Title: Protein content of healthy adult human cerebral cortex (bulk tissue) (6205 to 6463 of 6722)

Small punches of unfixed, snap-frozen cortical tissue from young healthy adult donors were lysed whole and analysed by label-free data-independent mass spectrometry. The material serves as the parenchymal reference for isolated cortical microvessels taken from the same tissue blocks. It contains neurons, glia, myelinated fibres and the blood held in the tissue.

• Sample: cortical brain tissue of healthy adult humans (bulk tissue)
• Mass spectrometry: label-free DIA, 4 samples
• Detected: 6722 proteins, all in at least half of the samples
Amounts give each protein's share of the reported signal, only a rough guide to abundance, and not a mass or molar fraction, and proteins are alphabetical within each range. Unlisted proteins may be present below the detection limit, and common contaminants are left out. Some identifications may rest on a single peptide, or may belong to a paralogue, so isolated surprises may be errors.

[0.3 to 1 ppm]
• ABCA7 Phospholipid-transporting ATPase ABCA7 [Q8IZY2]
• ABI3BP Target of Nesh-SH3 [Q7Z7G0]
• ABL2 Tyrosine-protein kinase ABL2 [P42684]
• ABLIM3 Actin-binding LIM protein 3 [O94929]
• ADCK5 Uncharacterized aarF domain-containing protein kinase 5 [Q3MIX3]
• ADPRHL1 Inactive ADP-ribosyltransferase ARH2 [Q8NDY3]
• AFF4 AF4/FMR2 family member 4 [Q9UHB7]
• AIFM2 Ferroptosis suppressor protein 1 [Q9BRQ8]
• AKT1 RAC-alpha serine/threonine-protein kinase [P31749]
• ALDOB Fructose-bisphosphate aldolase B [P05062]
• AP1S2 AP-1 complex subunit sigma-2 [P56377]
• APH1A Gamma-secretase subunit APH-1A [Q96BI3]
• APOA2 Apolipoprotein A-II [P02652]
• APOC3 Apolipoprotein C-III [P02656]
• ARAF Serine/threonine-protein kinase A-Raf [P10398]
• ARHGAP18 Rho GTPase-activating protein 18 [Q8N392]
• ARHGAP45 Rho GTPase-activating protein 45 [Q92619]
• ARHGEF10L Rho guanine nucleotide exchange factor 10-like protein [Q9HCE6]
• ARHGEF18 Rho guanine nucleotide exchange factor 18 [Q6ZSZ5]
• ARID1B AT-rich interactive domain-containing protein 1B [Q8NFD5]
• ARSL Arylsulfatase L [P51690]
• ARVCF Splicing regulator ARVCF [O00192]
• ATP9B Probable phospholipid-transporting ATPase IIB [O43861]
• ATRX Transcriptional regulator ATRX [P46100]
• B3GAT1 Galactosylgalactosylxylosylprotein 3-beta-glucuronosyltransferase 1 [Q9P2W7]
• BBS2 BBSome complex member BBS2 [Q9BXC9]
• BCCIP BRCA2 and CDKN1A-interacting protein [Q9P287]
• BCL11A BCL11 transcription factor A [Q9H165]
• BCR Breakpoint cluster region protein [P11274]
• BMP2K BMP-2-inducible protein kinase [Q9NSY1]
• BTBD17 BTB/POZ domain-containing protein 17 [A6NE02]
• BYSL Bystin [Q13895]
• C4BPB C4b-binding protein beta chain [P20851]
• C6 Complement component C6 [P13671]
• C6orf89 Bombesin receptor-activated protein C6orf89 [Q6UWU4]
• CASTOR1 Cytosolic arginine sensor for mTORC1 subunit 1 [Q8WTX7]
• CCDC12 Coiled-coil domain-containing protein 12 [Q8WUD4]
• CD33 Myeloid cell surface antigen CD33 [P20138]
• CDK4 Cyclin-dependent kinase 4 [P11802]
• CEBPZ CCAAT/enhancer-binding protein zeta [Q03701]
• CFHR1 Complement factor H-related protein 1 [Q03591]
• CGREF1 Cell growth regulator with EF hand domain protein 1 [Q99674]
• CHD2 Chromodomain-helicase-DNA-binding protein 2 [O14647]
• CHRNA4 Neuronal acetylcholine receptor subunit alpha-4 [P43681]
• CHUK Inhibitor of nuclear factor kappa-B kinase subunit alpha [O15111]
• CLGN Calmegin [O14967]
• CLVS2 Clavesin-2 [Q5SYC1]
• CNPY4 Protein canopy homolog 4 [Q8N129]
• COA6 Cytochrome c oxidase assembly factor 6 homolog [Q5JTJ3]
• COG4 Conserved oligomeric Golgi complex subunit 4 [Q9H9E3]
• COL9A2 Collagen alpha-2(IX) chain [Q14055]
• COMMD9 COMM domain-containing protein 9 [Q9P000]
• CPLX3 Complexin-3 [Q8WVH0]
• CREBBP CREB-binding protein [Q92793]
• CST6 Cystatin-M [Q15828]
• CTDSPL2 CTD small phosphatase-like protein 2 [Q05D32]
• CYLD Ubiquitin carboxyl-terminal hydrolase CYLD [Q9NQC7]
• DAP Death-associated protein 1 [P51397]
• DCAKD Dephospho-CoA kinase domain-containing protein [Q8WVC6]
• DDX39A ATP-dependent RNA helicase DDX39A [O00148]
• DDX47 Probable ATP-dependent RNA helicase DDX47 [Q9H0S4]
• DGKQ Diacylglycerol kinase theta [P52824]
• DHRSX Polyprenol dehydrogenase [Q8N5I4]
• DHX8 ATP-dependent RNA helicase DHX8 [Q14562]
• DIDO1 Death-inducer obliterator 1 [Q9BTC0]
• DIPK2A Divergent protein kinase domain 2A [Q8NDZ4]
• DIS3 Exosome complex exonuclease RRP44 [Q9Y2L1]
• DLGAP2 Disks large-associated protein 2 [Q9P1A6]
• DLGAP3 Disks large-associated protein 3 [O95886]
• DMAC2 Distal membrane-arm assembly complex protein 2 [Q9NW81]
• EDC3 Enhancer of mRNA-decapping protein 3 [Q96F86]
• EEIG1 Early estrogen-induced gene 1 protein [Q5T9C2]
• EIF2B2 Translation initiation factor eIF2B subunit beta [P49770]
• ELOA Elongin-A [Q14241]
• EMILIN1 EMILIN-1 [Q9Y6C2]
• ERBB4 Receptor tyrosine-protein kinase erbB-4 [Q15303]
• ERCC4 DNA repair endonuclease XPF [Q92889]
• ERICH3 Glutamate-rich protein 3 [Q5RHP9]
• FAHD2B Oxaloacetate tautomerase FAHD2B, mitochondrial [Q6P2I3]
• FAM13C Protein FAM13C [Q8NE31]
• FAM3A Protein FAM3A [P98173]
• FAXC Failed axon connections homolog [Q5TGI0]
• FEZ2 Fasciculation and elongation protein zeta-2 [Q9UHY8]
• FLYWCH2 FLYWCH family member 2 [Q96CP2]
• FNBP1L Formin-binding protein 1-like [Q5T0N5]
• FZD1 Frizzled-1 [Q9UP38]
• FZD3 Frizzled-3 [Q9NPG1]
• FZR1 Fizzy-related protein homolog [Q9UM11]
• GABPA GA-binding protein alpha chain [Q06546]
• GALNT16 Polypeptide N-acetylgalactosaminyltransferase 16 [Q8N428]
• GLT8D1 Glycosyltransferase 8 domain-containing protein 1 [Q68CQ7]
• GOLGA4 Golgin subfamily A member 4 [Q13439]
• GPRC5C G-protein coupled receptor family C group 5 member C [Q9NQ84]
• GPX3 Glutathione peroxidase 3 [P22352]
• GRK5 G protein-coupled receptor kinase 5 [P34947]
• GSG1L Germ cell-specific gene 1-like protein [Q6UXU4]
• HAAO 3-hydroxyanthranilate 3,4-dioxygenase [P46952]
• HDAC3 Histone deacetylase 3 [O15379]
• HIRIP3 HIRA-interacting protein 3 [Q9BW71]
• HLA-F HLA class I histocompatibility antigen, alpha chain F [P30511]
• HLA-H Putative HLA class I histocompatibility antigen, alpha chain H [P01893]
• HS6ST1 Heparan-sulfate 6-O-sulfotransferase 1 [O60243]
• IFITM3 Interferon-induced transmembrane protein 3 [Q01628]
• IGFBP6 Insulin-like growth factor-binding protein 6 [P24592]
• IGHV3-9/IGHV3-43D Immunoglobulin heavy variable 3-9 [P01782]
• ILDR2 Immunoglobulin-like domain-containing receptor 2 [Q71H61]
• INTS11 Integrator complex subunit 11 [Q5TA45]
• INTS5 Integrator complex subunit 5 [Q6P9B9]
• ITM2A Integral membrane protein 2A [O43736]
• IVL Involucrin [P07476]
• KAT7 Histone acetyltransferase KAT7 [O95251]
• KLKB1 Plasma kallikrein [P03952]
• LARP4B La-related protein 4B [Q92615]
• LCP2 Lymphocyte cytosolic protein 2 [Q13094]
• LDLRAP1 Low density lipoprotein receptor adapter protein 1 [Q5SW96]
• LEO1 RNA polymerase-associated protein LEO1 [Q8WVC0]
• LGALS9 Galectin-9 [O00182]
• LMTK2 Serine/threonine-protein kinase LMTK2 [Q8IWU2]
• LRFN2 Leucine-rich repeat and fibronectin type-III domain-containing protein 2 [Q9ULH4]
• LRRC32 Transforming growth factor beta activator LRRC32 [Q14392]
• MAN1C1 Mannosyl-oligosaccharide 1,2-alpha-mannosidase IC [Q9NR34]
• MAP3K11 Mitogen-activated protein kinase kinase kinase 11 [Q16584]
• MAP3K7 Mitogen-activated protein kinase kinase kinase 7 [O43318]
• MARCHF1 E3 ubiquitin-protein ligase MARCHF1 [Q8TCQ1]
• MDC1 Mediator of DNA damage checkpoint protein 1 [Q14676]
• MEAF6 Chromatin modification-related protein MEAF6 [Q9HAF1]
• MED1 Mediator of RNA polymerase II transcription subunit 1 [Q15648]
• MEPCE 7SK snRNA methylphosphate capping enzyme [Q7L2J0]
• METTL2B tRNA N(3)-cytidine methyltransferase METTL2B [Q6P1Q9]
• MFSD8 Major facilitator superfamily domain-containing protein 8 [Q8NHS3]
• MGAT1 Alpha-1,3-mannosyl-glycoprotein 2-beta-N-acetylglucosaminyltransferase [P26572]
• MIDEAS Mitotic deacetylase-associated SANT domain protein [Q6PJG2]
• MIER1 Mesoderm induction early response protein 1 [Q8N108]
• MLIP Muscular LMNA-interacting protein [Q5VWP3]
• MOCS3 Adenylyltransferase and sulfurtransferase MOCS3 [O95396]
• MRGBP MRG/MORF4L-binding protein [Q9NV56]
• MRPL11 Large ribosomal subunit protein uL11m [Q9Y3B7]
• MRPL21 Large ribosomal subunit protein bL21m [Q7Z2W9]
• MRPL43 Large ribosomal subunit protein mL43 [Q8N983]
• MRPS17 Small ribosomal subunit protein uS17m [Q9Y2R5]
• MTFMT Methionyl-tRNA formyltransferase, mitochondrial [Q96DP5]
• MTFP1 Mitochondrial fission process protein 1 [Q9UDX5]
• MYO1F Unconventional myosin-If [O00160]
• NDST1 Bifunctional heparan sulfate N-deacetylase/N-sulfotransferase 1 [P52848]
• NELFE Negative elongation factor E [P18615]
• NETO1 Neuropilin and tolloid-like protein 1 [Q8TDF5]
• NIPBL Nipped-B-like protein [Q6KC79]
• NKAPL NKAP-like protein [Q5M9Q1]
• NLK Serine/threonine-protein kinase NLK [Q9UBE8]
• NME4 Nucleoside diphosphate kinase, mitochondrial [O00746]
• NOP10 H/ACA ribonucleoprotein complex subunit 3 [Q9NPE3]
• NOP9 Nucleolar protein 9 [Q86U38]
• NPIPB5 Nuclear pore complex-interacting protein family member B5 [A8MRT5]
• NR2C2AP Nuclear receptor 2C2-associated protein [Q86WQ0]
• NRSN2 Neurensin-2 [Q9GZP1]
• NXPH1 Neurexophilin-1 [P58417]
• PALMD Palmdelphin [Q9NP74]
• PAQR9 Membrane progestin receptor epsilon [Q6ZVX9]
• PARN Poly(A)-specific ribonuclease PARN [O95453]
• PAWR PRKC apoptosis WT1 regulator protein [Q96IZ0]
• PBX1 Pre-B-cell leukemia transcription factor 1 [P40424]
• PCSK6 Proprotein convertase subtilisin/kexin type 6 [P29122]
• PDCD11 Protein RRP5 homolog [Q14690]
• PDE4A 3',5'-cyclic-AMP phosphodiesterase 4A [P27815]
• PDLIM3 PDZ and LIM domain protein 3 [Q53GG5]
• PDLIM4 PDZ and LIM domain protein 4 [P50479]
• PEX19 Peroxisomal biogenesis factor 19 [P40855]
• PF4 Platelet factor 4 [P02776]
• PHIP PH-interacting protein [Q8WWQ0]
• PJA1 E3 ubiquitin-protein ligase Praja-1 [Q8NG27]
• PLEKHF1 Pleckstrin homology domain-containing family F member 1 [Q96S99]
• PNMA1 Paraneoplastic antigen Ma1 [Q8ND90]
• POLG2 DNA polymerase subunit gamma-2 [Q9UHN1]
• POLR1C DNA-directed RNA polymerases I and III subunit RPAC1 [O15160]
• PPP1R16B Protein phosphatase 1 regulatory inhibitor subunit 16B [Q96T49]
• PROS1 Vitamin K-dependent protein S [P07225]
• PRPF40B Pre-mRNA-processing factor 40 homolog B [Q6NWY9]
• PSMD10 26S proteasome non-ATPase regulatory subunit 10 [O75832]
• PSMG3 Proteasome assembly chaperone 3 [Q9BT73]
• PTEN Phosphatidylinositol 3,4,5-trisphosphate 3-phosphatase and dual-specificity protein phosphatase PTEN [P60484]
• PTPN6 Tyrosine-protein phosphatase non-receptor type 6 [P29350]
• PUM3 Pumilio homolog 3 [Q15397]
• QRICH1 Transcriptional regulator QRICH1 [Q2TAL8]
• RAB32 Ras-related protein Rab-32 [Q13637]
• RAB40AL/RAB40B Ras-related protein Rab-40A-like [P0C0E4]
• RAI14 Ankycorbin [Q9P0K7]
• RAPGEF3 Rap guanine nucleotide exchange factor 3 [O95398]
• RAVER1 Ribonucleoprotein PTB-binding 1 [Q8IY67]
• RBM5 RNA-binding protein 5 [P52756]
• RFC2 Replication factor C subunit 2 [P35250]
• RIC8B Chaperone Ric-8B [Q9NVN3]
• RLBP1 Retinaldehyde-binding protein 1 [P12271]
• RNASE4 Ribonuclease 4 [P34096]
• RPRD1B Regulation of nuclear pre-mRNA domain-containing protein 1B [Q9NQG5]
• RPS4Y1 Small ribosomal subunit protein eS4, Y isoform 1 [P22090]
• RRP12 RRP12-like protein [Q5JTH9]
• S100A14 Protein S100-A14 [Q9HCY8]
• SACS Sacsin [Q9NZJ4]
• SC5D Lathosterol oxidase [O75845]
• SCAF1 Splicing factor, arginine/serine-rich 19 [Q9H7N4]
• SCAP Sterol regulatory element-binding protein cleavage-activating protein [Q12770]
• SEMG1 Semenogelin-1 [P04279]
• SGF29 SAGA-associated factor 29 [Q96ES7]
• SLC10A4 Sodium/bile acid cotransporter 4 [Q96EP9]
• SLC16A3 Monocarboxylate transporter 4 [O15427]
• SLC19A3 Thiamine transporter 2 [Q9BZV2]
• SLC25A26 Mitochondrial S-adenosylmethionine carrier protein [Q70HW3]
• SLC2A10 Solute carrier family 2, facilitated glucose transporter member 10 [O95528]
• SLC2A11 Solute carrier family 2, facilitated glucose transporter member 11 [Q9BYW1]
• SLITRK4 SLIT and NTRK-like protein 4 [Q8IW52]
• SNN Stannin [O75324]
• SNRNP27 U4/U6.U5 small nuclear ribonucleoprotein 27 kDa protein [Q8WVK2]
• SNX11 Sorting nexin-11 [Q9Y5W9]
• SP1 Transcription factor Sp1 [P08047]
• SPATS2 Spermatogenesis-associated serine-rich protein 2 [Q86XZ4]
• SPCS1 Signal peptidase complex subunit 1 [Q9Y6A9]
• SPHKAP A-kinase anchor protein SPHKAP [Q2M3C7]
• SRA1 Steroid receptor RNA activator 1 [Q9HD15]
• SRGN Serglycin [P10124]
• SS18L1 Calcium-responsive transactivator [O75177]
• SSTR3 Somatostatin receptor type 3 [P32745]
• STK38 Serine/threonine-protein kinase 38 [Q15208]
• SYT17 Synaptotagmin-17 [Q9BSW7]
• TAF6 Transcription initiation factor TFIID subunit 6 [P49848]
• TAF9B Transcription initiation factor TFIID subunit 9B [Q9HBM6]
• TAOK2 Serine/threonine-protein kinase TAO2 [Q9UL54]
• TBK1 Serine/threonine-protein kinase TBK1 [Q9UHD2]
• TDRD7 Tudor domain-containing protein 7 [Q8NHU6]
• TEX10 Testis-expressed protein 10 [Q9NXF1]
• TIMP3 Metalloproteinase inhibitor 3 [P35625]
• TLNRD1 Talin rod domain-containing protein 1 [Q9H1K6]
• TMEM19 Transmembrane protein 19 [Q96HH6]
• TOP3B DNA topoisomerase 3-beta-1 [O95985]
• TOR3A Torsin-3A [Q9H497]
• TPST2 Protein-tyrosine sulfotransferase 2 [O60704]
• TRAF6 TNF receptor-associated factor 6 [Q9Y4K3]
• TRAPPC14 Trafficking protein particle complex subunit 14 [Q8WVR3]
• TRMU Mitochondrial tRNA-specific 2-thiouridylase 1 [O75648]
• TSPAN2 Tetraspanin-2 [O60636]
• TTC39B Tetratricopeptide repeat protein 39B [Q5VTQ0]
• TXNL4A Thioredoxin-like protein 4A [P83876]
• UGGT2 UDP-glucose:glycoprotein glucosyltransferase 2 [Q9NYU1]
• UPRT Uracil phosphoribosyltransferase homolog [Q96BW1]
• USP16 Ubiquitin carboxyl-terminal hydrolase 16 [Q9Y5T5]
• VCAM1 Vascular cell adhesion protein 1 [P19320]
• VPS25 Vacuolar protein-sorting-associated protein 25 [Q9BRG1]
• VPS37B Vacuolar protein sorting-associated protein 37B [Q9H9H4]
• VWC2 Brorin [Q2TAL6]
• WASHC2C WASH complex subunit 2C [Q9Y4E1]
• WRNIP1 ATPase WRNIP1 [Q96S55]
• XKR7 XK-related protein 7 [Q5GH72]
• YEATS4 YEATS domain-containing protein 4 [O95619]
• YIPF4 Protein YIPF4 [Q9BSR8]
• YTHDF2 YTH domain-containing family protein 2 [Q9Y5A9]
• YY1 Transcriptional repressor protein YY1 [P25490]
• ZFYVE28 Lateral signaling target protein 2 homolog [Q9HCC9]
• ZHX2 Zinc fingers and homeoboxes protein 2 [Q9Y6X8]
• ZNF598 E3 ubiquitin-protein ligase ZNF598 [Q86UK7]
• ZNF622 Cytoplasmic 60S subunit biogenesis factor ZNF622 [Q969S3]